Homo sapiens B4DNA3 (Adenylyl cyclase-associated protein)

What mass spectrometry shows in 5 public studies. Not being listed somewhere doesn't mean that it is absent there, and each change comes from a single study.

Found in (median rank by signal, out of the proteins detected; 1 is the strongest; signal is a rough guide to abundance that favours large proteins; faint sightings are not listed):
* SEM cells — #400 of 8100 (1 study)
* Mast97 cells — #660 of 8700 (1 study)
* KCNR cells — #680 of 8700 (1 study)
* MAST109 cells — #690 of 8700 (1 study)
* THP-1 cells — #3200 of 4800 (1 study)
* GAMG cells — #3900 of 6600 (1 study)
* LNCaP cells — #4400 of 6300 (1 study)
* HEK293 cells — #4600 of 6600 (1 study)

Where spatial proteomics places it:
* actin cytoskeleton — HEK293 cells